Drosophila melanogaster Gbp2, GH14572p

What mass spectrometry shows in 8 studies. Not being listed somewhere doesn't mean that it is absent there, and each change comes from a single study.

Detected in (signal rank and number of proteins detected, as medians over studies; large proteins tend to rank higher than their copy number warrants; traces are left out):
* prepupa [#950 of 6900 (1 study)]
* larva [#1200 of 5100 (2 studies, 840 to 1500)]
* head [#2400 of 5300 (3 studies, 1900 to 4100)]
* testis [#2900 of 5700 (1 study)]

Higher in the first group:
* salm knockdown vs wild type — indirect flight muscles of adult Drosophila melanogaster — 3.2x (n=2)

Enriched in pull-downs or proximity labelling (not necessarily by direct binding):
* Golgi Mgat2-TurboID vs lacZ control without TurboID — biotinylated proteins pulled down from larval hemolymph of Drosophila melanogaster expressing a biotin ligase in the fat body — 12x (n=3)
* Golgi Mgat2-TurboID vs cytosolic V5-TurboID — biotinylated proteins pulled down from larval hemolymph of Drosophila melanogaster expressing a biotin ligase in the fat body — 14x (n=3)

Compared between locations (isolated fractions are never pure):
* jump muscle vs flight muscle — Drosophila melanogaster — 2x higher (n=2)